Metabolite changes in human normal lung fibroblasts treated with Fizz2

Normal human lung fibroblasts were cultured with or without Fizz2, a secreted resistin-like molecule linked to lung inflammation and fibrosis. Extracts were measured with a targeted panel of glycolytic, pentose phosphate, TCA cycle, adenine nucleotide and NAD(P) metabolites.

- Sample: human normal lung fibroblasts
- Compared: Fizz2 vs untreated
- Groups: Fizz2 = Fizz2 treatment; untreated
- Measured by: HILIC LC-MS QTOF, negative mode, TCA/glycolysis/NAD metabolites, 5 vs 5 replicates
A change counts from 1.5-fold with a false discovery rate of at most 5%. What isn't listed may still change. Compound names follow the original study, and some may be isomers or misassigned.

Of 20 compounds compared, 5 were higher and none lower in “Fizz2” than in “untreated”.

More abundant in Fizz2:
- 6-Phosphogluconic acid  3.2×, 5/5 agree
- 2-Phosphoglyceric acid or 3-Phosphoglyceric acid  3.1×, 5/5 agree
- AMP  2.6×, 5/5 agree
- Ribose 5-phosphate or Xylulose 5-phosphate  2.6×, 5/5 agree
- ADP  1.6×, 5/5 agree

Two pentose phosphate pathway intermediates, 6-phosphogluconate and ribose or xylulose 5-phosphate, are higher with Fizz2, together with 2- or 3-phosphoglycerate, AMP and ADP. Part of the samples treated with the profibrotic cytokine TGF-beta show a similar overall pattern of change.